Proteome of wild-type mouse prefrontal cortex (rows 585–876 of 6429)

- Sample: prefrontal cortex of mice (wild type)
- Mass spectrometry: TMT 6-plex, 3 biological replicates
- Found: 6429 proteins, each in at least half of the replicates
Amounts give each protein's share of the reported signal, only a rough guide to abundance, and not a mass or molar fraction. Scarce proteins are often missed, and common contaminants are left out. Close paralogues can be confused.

Atp2b3 (Calcium-transporting ATPase): 310 ppm; Agap2 (Arf-GAP with GTPase, ANK repeat and PH domain-containing protein 2): 310 ppm; Lonp1 (Lon protease homolog, mitochondrial): 310 ppm; Ube2o ((E3-independent) E2 ubiquitin-conjugating enzyme UBE2O): 310 ppm; Ehd3 (EH domain-containing protein 3): 310 ppm; Tpm1 (Tropomyosin alpha-1 chain): 310 ppm; Uqcrq (Cytochrome b-c1 complex subunit 8): 300 ppm; Dlg3 (Disks large homolog 3): 300 ppm; Uso1 (General vesicular transport factor p115): 300 ppm; Taldo1 (Transaldolase): 300 ppm; Cct4 (T-complex protein 1 subunit delta): 300 ppm; Stmn1 (Stathmin): 300 ppm; Trio (Triple functional domain protein): 300 ppm; Rpl12 (Large ribosomal subunit protein uL11): 300 ppm; Tceal5 (Transcription elongation factor A protein-like 5): 300 ppm.
Lta4h (Leukotriene A-4 hydrolase): 300 ppm; Prkar1b (cAMP-dependent protein kinase type I-beta regulatory subunit): 300 ppm; Acsbg1 (Long-chain-fatty-acid--CoA ligase ACSBG1): 300 ppm; Fabp3 (Fatty acid-binding protein, heart): 300 ppm; Actr3 (Actin-related protein 3): 300 ppm; Ndufs4 (NADH dehydrogenase [ubiquinone] iron-sulfur protein 4, mitochondrial): 290 ppm; Clasp2 (CLIP-associating protein 2): 290 ppm; Pafah1b1 (Platelet-activating factor acetylhydrolase IB subunit beta): 290 ppm; Arhgap1 (Rho GTPase-activating protein 1): 290 ppm; Serbp1 (SERPINE1 mRNA-binding protein 1): 290 ppm; Vdac3 (Non-selective voltage-gated ion channel VDAC3): 290 ppm; Pfn2 (Profilin-2): 290 ppm; Pea15 (Astrocytic phosphoprotein PEA-15): 290 ppm; Omg (Oligodendrocyte-myelin glycoprotein): 290 ppm; Kpnb1 (Importin subunit beta-1): 290 ppm.
Cadm3 (Cell adhesion molecule 3): 290 ppm; Ndufv2 (NADH dehydrogenase [ubiquinone] flavoprotein 2, mitochondrial): 290 ppm; Slc4a10 (Sodium-driven chloride bicarbonate exchanger): 290 ppm; Pi4ka (Phosphatidylinositol 4-kinase alpha): 290 ppm; Ctsd (Cathepsin D): 290 ppm; Prep (Prolyl endopeptidase): 290 ppm; Arpc4 (Actin-related protein 2/3 complex subunit 4): 290 ppm; Ugp2 (UTP--glucose-1-phosphate uridylyltransferase): 290 ppm; Bphl (Serine hydrolase BPHL): 290 ppm; Ndufa12 (NADH dehydrogenase [ubiquinone] 1 alpha subcomplex subunit 12): 290 ppm; Ndufb5 (NADH dehydrogenase [ubiquinone] 1 beta subcomplex subunit 5, mitochondrial): 290 ppm; Aldh6a1 (Methylmalonate-semialdehyde/malonate-semialdehyde dehydrogenase [acylating], mitochondrial): 290 ppm; Ganab (Neutral alpha-glucosidase AB): 290 ppm; Letm1 (Mitochondrial proton/calcium exchanger protein): 290 ppm; Iqsec1 (IQ motif and SEC7 domain-containing protein 1): 290 ppm.
Fdps (Farnesyl pyrophosphate synthase): 290 ppm; Grin2b (Glutamate receptor ionotropic, NMDA 2B): 280 ppm; Ndufb8 (NADH dehydrogenase [ubiquinone] 1 beta subcomplex subunit 8, mitochondrial): 280 ppm; Mtcl3 (Microtubule cross-linking factor 3): 280 ppm; Rps25 (Small ribosomal subunit protein eS25): 280 ppm; Rps4x (Small ribosomal subunit protein eS4): 280 ppm; Rapgef2 (Rap guanine nucleotide exchange factor 2): 280 ppm; Ngef (Ephexin-1): 280 ppm; Ipo5 (Importin-5): 280 ppm; Ndufb11 (NADH dehydrogenase [ubiquinone] 1 beta subcomplex subunit 11, mitochondrial): 280 ppm; Rps12 (Small ribosomal subunit protein eS12): 280 ppm; Hspa2 (Heat shock-related 70 kDa protein 2): 280 ppm; Coro2b (Coronin-2B): 280 ppm; Rpn1 (Dolichyl-diphosphooligosaccharide--protein glycosyltransferase subunit 1): 280 ppm; Cplx2 (Complexin-2): 280 ppm.
Xpnpep1 (Xaa-Pro aminopeptidase 1): 280 ppm; Spr (Sepiapterin reductase): 280 ppm; Atp8a1 (Phospholipid-transporting ATPase IA): 270 ppm; Sfxn5 (Sideroflexin-5): 270 ppm; Hnrnpul2 (Heterogeneous nuclear ribonucleoprotein U-like protein 2): 270 ppm; Nme2 (Nucleoside diphosphate kinase B): 270 ppm; Septin9 (Septin-9): 270 ppm; Kiaa0513 (Uncharacterized protein KIAA0513): 270 ppm; Ube2l3 (Ubiquitin-conjugating enzyme E2 L3): 270 ppm; Iqsec2 (IQ motif and SEC7 domain-containing protein 2): 270 ppm; Kctd16 (BTB/POZ domain-containing protein KCTD16): 270 ppm; Rufy3 (Protein RUFY3): 270 ppm; Ndufs7 (NADH dehydrogenase [ubiquinone] iron-sulfur protein 7, mitochondrial): 270 ppm; Actn2 (Alpha-actinin-2): 270 ppm; Rack1 (Small ribosomal subunit protein RACK1): 270 ppm.
Auh (Methylglutaconyl-CoA hydratase, mitochondrial): 270 ppm; Pcbp2 (Poly(rC)-binding protein 2): 270 ppm; Skt (Sickle tail protein): 270 ppm; Map4 (Microtubule-associated protein 4): 270 ppm; Ndufa5 (NADH dehydrogenase [ubiquinone] 1 alpha subcomplex subunit 5): 270 ppm; Csnk2a1 (Casein kinase II subunit alpha): 270 ppm; Dlgap3 (Disks large-associated protein 3): 270 ppm; Ddx3x/D1Pas1 (ATP-dependent RNA helicase DDX3X): 270 ppm; Nudc (Nuclear migration protein nudC): 270 ppm; Phgdh (D-3-phosphoglycerate dehydrogenase): 260 ppm; Uchl3/Uchl4 (Ubiquitin carboxyl-terminal hydrolase isozyme L3): 260 ppm; Cbr1 (Carbonyl reductase [NADPH] 1): 260 ppm; Arhgef2 (Rho guanine nucleotide exchange factor 2): 260 ppm; Scn2a (Sodium channel protein type 2 subunit alpha): 260 ppm; Pdia4 (Protein disulfide-isomerase A4): 260 ppm.
Rps15a (Small ribosomal subunit protein uS8): 260 ppm; Samm50 (Sorting and assembly machinery component 50 homolog): 260 ppm; Hnrnpm (Heterogeneous nuclear ribonucleoprotein M): 260 ppm; G3bp2 (Ras GTPase-activating protein-binding protein 2): 260 ppm; Unc13a (Protein unc-13 homolog A): 260 ppm; Capzb (F-actin-capping protein subunit beta): 260 ppm; Ap1g1 (AP-1 complex subunit gamma-1): 260 ppm; Cse1l (Exportin-2): 260 ppm; Ctnnd2 (Catenin delta-2): 260 ppm; Mthfd1 (C-1-tetrahydrofolate synthase, cytoplasmic): 260 ppm; Sipa1l1 (Signal-induced proliferation-associated 1-like protein 1): 260 ppm; Pzp (Pregnancy zone protein): 260 ppm; Ptpa (Serine/threonine-protein phosphatase 2A activator): 260 ppm; Pgm2l1 (Glucose 1,6-bisphosphate synthase): 260 ppm; Ran/Rasl2-9 (GTP-binding nuclear protein Ran): 260 ppm.
Me3 (NADP-dependent malic enzyme, mitochondrial): 260 ppm; Csde1 (Cold shock domain-containing protein E1): 260 ppm; Iars2 (Isoleucine--tRNA ligase, mitochondrial): 260 ppm; Rap2b (Ras-related protein Rap-2b): 260 ppm; Psmc1 (26S proteasome regulatory subunit 4): 260 ppm; Klc1 (Kinesin light chain 1): 250 ppm; Adh5 (Alcohol dehydrogenase class-3): 250 ppm; Rps13 (Small ribosomal subunit protein uS15): 250 ppm; Impa1 (Inositol monophosphatase 1): 250 ppm; Ppme1 (Protein phosphatase methylesterase 1): 250 ppm; Dbi (Acyl-CoA-binding protein): 250 ppm; Afg3l2 (Mitochondrial inner membrane m-AAA protease component AFG3L2): 250 ppm; Cdc42bpb (Serine/threonine-protein kinase MRCK beta): 250 ppm; Ddb1 (DNA damage-binding protein 1): 250 ppm; Rpl9 (Large ribosomal subunit protein uL6): 250 ppm.
Map1lc3b (Microtubule-associated protein 1 light chain 3 beta): 250 ppm; Itpa (Inosine triphosphate pyrophosphatase): 250 ppm; Kif1a (Kinesin-like protein KIF1A): 250 ppm; Glod4 (Glyoxalase domain-containing protein 4): 250 ppm; Dbnl (Drebrin-like protein): 250 ppm; Echs1 (Enoyl-CoA hydratase, mitochondrial): 250 ppm; Rims1 (Regulating synaptic membrane exocytosis protein 1): 250 ppm; Igsf8 (Immunoglobulin superfamily member 8): 250 ppm; Wars1 (Tryptophan--tRNA ligase, cytoplasmic): 250 ppm; Gars1 (Glycine--tRNA ligase): 250 ppm; Myef2 (Myelin expression factor 2): 250 ppm; Acsl1 (Long-chain-fatty-acid--CoA ligase 1): 250 ppm; Psmd11 (26S proteasome non-ATPase regulatory subunit 11): 250 ppm; Git1 (ARF GTPase-activating protein GIT1): 250 ppm; Abr (Active breakpoint cluster region-related protein): 250 ppm.
Osbpl1a (Oxysterol-binding protein-related protein 1): 250 ppm; Csrp1 (Cysteine and glycine-rich protein 1): 240 ppm; Shank3 (SH3 and multiple ankyrin repeat domains protein 3): 240 ppm; Grin1 (Glutamate receptor ionotropic, NMDA 1): 240 ppm; Dars1 (Aspartate--tRNA ligase, cytoplasmic): 240 ppm; Grm5 (Metabotropic glutamate receptor 5): 240 ppm; Slc35f3 (Solute carrier family 35 member F3): 240 ppm; Nefh (Neurofilament heavy polypeptide): 240 ppm; Cul3 (Cullin-3): 240 ppm; Epn1 (Epsin-1): 240 ppm; Acadl (Long-chain specific acyl-CoA dehydrogenase, mitochondrial): 240 ppm; Ywhab (14-3-3 protein beta/alpha): 240 ppm; Dnajc5 (DnaJ homolog subfamily C member 5): 240 ppm; Maob (Amine oxidase [flavin-containing] B): 240 ppm; Fus (RNA-binding protein FUS): 240 ppm.
Aifm1 (Apoptosis-inducing factor 1, mitochondrial): 240 ppm; Hars1 (Histidine--tRNA ligase, cytoplasmic): 240 ppm; Farsb (Phenylalanine--tRNA ligase beta subunit): 240 ppm; Gstp1/Gstp2 (Glutathione S-transferase P 1): 240 ppm; Cacnb4 (Voltage-dependent L-type calcium channel subunit beta-4): 240 ppm; Strap (Serine-threonine kinase receptor-associated protein): 240 ppm; Psmd1 (26S proteasome non-ATPase regulatory subunit 1): 240 ppm; Lgi1 (Leucine-rich glioma-inactivated protein 1): 240 ppm; Vars1 (Valine--tRNA ligase): 240 ppm; Cacybp (Calcyclin-binding protein): 240 ppm; Srgap3 (SLIT-ROBO Rho GTPase-activating protein 3): 240 ppm; Sugt1 (Protein SGT1 homolog): 240 ppm; Snx1 (Sorting nexin-1): 240 ppm; Prdx3 (Thioredoxin-dependent peroxide reductase, mitochondrial): 240 ppm; Gabra1 (Gamma-aminobutyric acid receptor subunit alpha-1): 240 ppm.
Camkk2 (Calcium/calmodulin-dependent protein kinase kinase 2): 240 ppm; Nono (Non-POU domain-containing octamer-binding protein): 240 ppm; Pcbp1 (Poly(rC)-binding protein 1): 230 ppm; Mapre2 (Microtubule-associated protein RP/EB family member 2): 230 ppm; Arfgap1 (ADP-ribosylation factor GTPase-activating protein 1): 230 ppm; Ahcy (Adenosylhomocysteinase): 230 ppm; Nherf1 (Na(+)/H(+) exchange regulatory cofactor NHE-RF1): 230 ppm; Camk2d (Calcium/calmodulin-dependent protein kinase type II subunit delta): 230 ppm; Agk (Acylglycerol kinase, mitochondrial): 230 ppm; Ddx1 (ATP-dependent RNA helicase DDX1): 230 ppm; Eif4g3 (Eukaryotic translation initiation factor 4 gamma 3): 230 ppm; Glrx3 (Glutaredoxin-3): 230 ppm; Mark2 (Serine/threonine-protein kinase MARK2): 230 ppm; Slc6a11 (Sodium- and chloride-dependent GABA transporter 3): 230 ppm; Capza2 (F-actin-capping protein subunit alpha-2): 230 ppm.
Afdn (Afadin): 230 ppm; Lap3 (Cytosol aminopeptidase): 230 ppm; Ralb (Ras-related protein Ral-B): 230 ppm; Asap1 (Arf-GAP with SH3 domain, ANK repeat and PH domain-containing protein 1): 230 ppm; Ppib (Peptidyl-prolyl cis-trans isomerase B): 230 ppm; Scai (Protein SCAI): 230 ppm; Cdc37 (Hsp90 co-chaperone Cdc37): 230 ppm; Rab1b (Ras-related protein Rab-1B): 230 ppm; Hp1bp3 (Heterochromatin protein 1-binding protein 3): 230 ppm; Nrxn1 (Neurexin-1): 230 ppm; Cdh2 (Cadherin-2): 230 ppm; Nars1 (Asparagine--tRNA ligase, cytoplasmic): 230 ppm; Arhgap32 (Rho GTPase-activating protein 32): 230 ppm; Npm1 (Nucleophosmin): 230 ppm; Htt (Huntingtin): 230 ppm.
Syt7 (Synaptotagmin-7): 220 ppm; Slc17a6 (Vesicular glutamate transporter 2): 220 ppm; Hnrnph1 (Heterogeneous nuclear ribonucleoprotein H): 220 ppm; Sec31a (Protein transport protein Sec31A): 220 ppm; Glg1 (Golgi apparatus protein 1): 220 ppm; Khsrp (Far upstream element-binding protein 2): 220 ppm; Gad2 (Glutamate decarboxylase 2): 220 ppm; Ubr4 (E3 ubiquitin-protein ligase UBR4): 220 ppm; Huwe1 (E3 ubiquitin-protein ligase HUWE1): 220 ppm; Tln1 (Talin-1): 220 ppm; Hnrnpa0 (Heterogeneous nuclear ribonucleoprotein A0): 220 ppm; Cpe (Carboxypeptidase E): 220 ppm; Nipsnap2 (Protein NipSnap homolog 2): 220 ppm; Ppp1r9a (Neurabin-1): 220 ppm; Psma7 (Proteasome subunit alpha type-7): 220 ppm.
Nf1 (Neurofibromin): 220 ppm; Camk4 (Calcium/calmodulin-dependent protein kinase type IV): 220 ppm; Snap47 (Synaptosomal-associated protein 47): 220 ppm; Lancl2 (LanC-like protein 2): 220 ppm; Adgrl1 (Adhesion G protein-coupled receptor L1): 220 ppm; Nap1l4 (Nucleosome assembly protein 1-like 4): 220 ppm; Mif (Macrophage migration inhibitory factor): 220 ppm; Ndufab1 (Acyl carrier protein, mitochondrial): 220 ppm; Ncald (Neurocalcin-delta): 220 ppm; Mcu (Calcium uniporter protein, mitochondrial): 210 ppm; Nsfl1c (NSFL1 cofactor p47): 210 ppm; Itpka (Inositol-trisphosphate 3-kinase A): 210 ppm; Numbl (Numb-like protein): 210 ppm; Pak2 (Serine/threonine-protein kinase PAK 2): 210 ppm; Mtpn (Myotrophin): 210 ppm.
Pdia6 (Protein disulfide-isomerase A6): 210 ppm; Atp6v1g2 (V-type proton ATPase subunit G 2): 210 ppm; Cit (Citron Rho-interacting kinase): 210 ppm; Adk (Adenosine kinase): 210 ppm; Vat1l (Synaptic vesicle membrane protein VAT-1 homolog-like): 210 ppm; Dnaja1 (DnaJ homolog subfamily A member 1): 210 ppm; Sfxn3 (Sideroflexin-3): 210 ppm; Rps6 (Small ribosomal subunit protein eS6): 210 ppm; Mink1 (Misshapen-like kinase 1): 210 ppm; Relch (RAB11-binding protein RELCH): 210 ppm; Atp1b2 (Sodium/potassium-transporting ATPase subunit beta-2): 210 ppm; Gnai2 (Guanine nucleotide-binding protein G(i) subunit alpha-2): 210 ppm; Cab39 (Calcium-binding protein 39): 210 ppm; Gria3 (Glutamate receptor 3): 210 ppm; Adss2 (Adenylosuccinate synthetase isozyme 2): 210 ppm.
Cyb5r3 (NADH-cytochrome b5 reductase 3): 210 ppm; Ddx39b (Spliceosome RNA helicase Ddx39b): 210 ppm; Slc2a3 (Solute carrier family 2, facilitated glucose transporter member 3): 210 ppm; Anxa7 (Annexin A7): 210 ppm; Ppp2r5d (Serine/threonine-protein phosphatase 2A 56 kDa regulatory subunit): 210 ppm; Etfdh (Electron transfer flavoprotein-ubiquinone oxidoreductase, mitochondrial): 210 ppm; Adam22 (Disintegrin and metalloproteinase domain-containing protein 22): 210 ppm; Stam (Signal transducing adapter molecule 1): 210 ppm; Ttc7b (Tetratricopeptide repeat protein 7B): 210 ppm; Psmd13 (26S proteasome non-ATPase regulatory subunit 13): 210 ppm; Gsk3b (Glycogen synthase kinase-3 beta): 210 ppm; Kalrn (Kalirin): 210 ppm; Blmh (Bleomycin hydrolase): 210 ppm; Cnksr2 (Connector enhancer of kinase suppressor of ras 2): 210 ppm; Rps10 (Small ribosomal subunit protein eS10): 210 ppm.
Psma3 (Proteasome subunit alpha type-3): 210 ppm; Hagh (Hydroxyacylglutathione hydrolase, mitochondrial): 210 ppm; Timm9 (Mitochondrial import inner membrane translocase subunit Tim9): 200 ppm; Flot2 (Flotillin-2): 200 ppm; Vcpip1 (Deubiquitinating protein VCPIP1): 200 ppm; Pgd (6-phosphogluconate dehydrogenase, decarboxylating): 200 ppm; Hnrnpr (Heterogeneous nuclear ribonucleoprotein Q): 200 ppm; Rab5c (Ras-related protein Rab-5C): 200 ppm; Agl (Glycogen debranching enzyme): 200 ppm; Rab18 (Ras-related protein Rab-18): 200 ppm; Arhgap10 (Rho GTPase-activating protein 10): 200 ppm; Hdlbp (Vigilin): 200 ppm; Rap1a (Ras-related protein Rap-1A): 200 ppm; Ndufs8 (NADH dehydrogenase [ubiquinone] iron-sulfur protein 8, mitochondrial): 200 ppm; Mgll (Monoglyceride lipase): 200 ppm.
Psip1 (PC4 and SFRS1-interacting protein): 200 ppm; Rab3gap2 (Rab3 GTPase-activating protein non-catalytic subunit): 200 ppm; Atic (Bifunctional purine biosynthesis protein ATIC): 200 ppm; Rab6b (Ras-related protein Rab-6B): 200 ppm; Gad1 (Glutamate decarboxylase 1): 200 ppm; Dnm2 (Dynamin-2): 200 ppm; Rabggta (Geranylgeranyl transferase type-2 subunit alpha): 200 ppm; Ptprd (Receptor-type tyrosine-protein phosphatase delta): 200 ppm; Dhx9 (ATP-dependent RNA helicase A): 200 ppm; Cpne5 (Copine-5): 200 ppm; Col6a2 (Collagen alpha-2(VI) chain): 200 ppm; Map2k4 (Dual specificity mitogen-activated protein kinase kinase 4): 200 ppm; Vps4a (Vacuolar protein sorting-associated protein 4A): 200 ppm; Gnaz (Guanine nucleotide-binding protein G(z) subunit alpha): 200 ppm; Rpl27a (Large ribosomal subunit protein uL15): 200 ppm.
Acaa2 (3-ketoacyl-CoA thiolase, mitochondrial): 200 ppm; Sptbn4 (Spectrin beta chain): 200 ppm; Pcca (Propionyl-CoA carboxylase alpha chain, mitochondrial): 200 ppm; Psmb3 (Proteasome subunit beta type-3): 200 ppm; Plxna1 (Plexin-A1): 200 ppm; Rps11 (Small ribosomal subunit protein uS17): 200 ppm; Rabgap1 (Rab GTPase-activating protein 1): 200 ppm.